# Dus1l – tRNA-dihydrouridine(16/17) synthase [NAD(P)(+)]-like in Mus musculus [Q8C2P3]

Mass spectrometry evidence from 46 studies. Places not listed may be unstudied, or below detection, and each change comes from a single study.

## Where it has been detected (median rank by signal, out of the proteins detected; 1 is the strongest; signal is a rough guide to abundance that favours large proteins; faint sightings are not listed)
  spermatocytes: rank 3700 of 7000 (1 study)
  gastruloids: rank 3200 of 5000 (1 study)
  mast cells: rank 3800 of 6600 (1 study)
  Th2 cells: rank 4100 of 7200 (1 study)
  B16-F10 cells: rank 4100 of 7400 (1 study)
  IMG microglial cells: rank 4400 of 8300 (1 study)
  blood progenitor cells: rank 4400 of 8300 (1 study)
  spermatogonia: rank 3700 of 5900 (2 studies, 3100 to 4400)
  CD8+ T cells: rank 4200 of 7100 (3 studies, 4100 to 5400)
  embryonic fibroblasts: rank 4400 of 7700 (1 study)
  CGR8 cells: rank 3900 of 6000 (1 study)
  round spermatids: rank 4200 of 7000 (1 study)
  pluripotent stem cells: rank 4200 of 7000 (1 study)
  Hepa 1-6 cells: rank 4600 of 7800 (1 study)
  Ba/F3 cells: rank 3900 of 5700 (1 study)
  embryonic stem cells: rank 4000 of 5700 (9 studies, middle half 2900 to 4400)
  B cells: rank 4600 of 7500 (1 study)
  ML-1 cells: rank 4500 of 7000 (1 study)
  neural progenitor cells: rank 4300 of 6300 (1 study)
  liver: rank 4900 of 7900 (7 studies, 570 to 6000)
  somites: rank 5200 of 7500 (1 study)
  primary neurons: rank 6200 of 9200 (1 study)
  kidney: rank 6700 of 11000 (1 study)
  brain: rank 7400 of 11000 (1 study)

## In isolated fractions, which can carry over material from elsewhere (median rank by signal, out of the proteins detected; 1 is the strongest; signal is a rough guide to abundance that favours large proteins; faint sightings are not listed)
  embryonic stem cells, chromatin: rank 2200 of 7900 (1 study)

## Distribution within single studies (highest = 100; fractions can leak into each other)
  fractions of neural stem cells: cytosol 100, whole 83, nucleus 5

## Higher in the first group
  primary B cells from mouse lymph nodes; activated vs naive: 6.9x (n=3)
  CD19+ B cells sorted from lymph nodes of adult C57BL/6 mice; LPS and IL-4 (24 h) vs naive: 7.9x (n=3)
  CD8+ T cells from wild-type mice; CD3/CD28 stimulation for 48 h vs not stimulated, Foxk1 knockout: 2.7x (n=4)
  liver of mice on Western diet; UCP1/SUCNR1 double knockout vs UCP1 knockout, both on Western diet: 1.4x
  allograft tumors of mouse melanoma cells grown in C57BL/6 mice; Ndufs4 knockout vs non-targeting control: 1.3x (n=4)

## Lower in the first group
  mouse E14Tg2a embryonic stem cells; 2iL to serum/LIF for 3 days vs 2iL: 1.6x (n=3)
  mouse EPP2 pancreatic cancer cells with doxycycline-induced Cas9; Ctu1 knockout vs control, both with 50 nM rapamycin: 1.5x (n=5)
  mouse EPP2 pancreatic cancer cells with doxycycline-induced Cas9; 50 nM rapamycin (40 h) vs DMSO in Ctu1 knockout cells: 1.6x (n=5)
  mouse embryonic stem cell-derived gastruloids; 120 h vs 0 h: 1.5x (n=3)
  mouse Hepa1-6 hepatoma cells; 6-AN/Cys@ZIF-8 (24 h) vs untreated: 1.6x (n=4)
  cultured primary mouse mast cells; IL-4 vs untreated: 1.7x (n=4)
  cultured primary mouse mast cells; IgE and IL-4 vs untreated: 1.6x (n=4)
  RAW264.7-Dox-Cas9 mouse macrophage cells with Cas9 induced by doxycycline; LPS vs untreated, in ROSA control knockout cells: 1.7x (n=3)
  sorted male germ cells from mouse testis; zygotene vs leptotene spermatocytes: 1.5x (n=3)

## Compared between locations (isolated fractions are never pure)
  mouse neural stem cells; nucleus vs whole cell input: 16x lower (n=4)
  mouse neural stem cells; nucleus vs cytosol: 20x lower (n=4)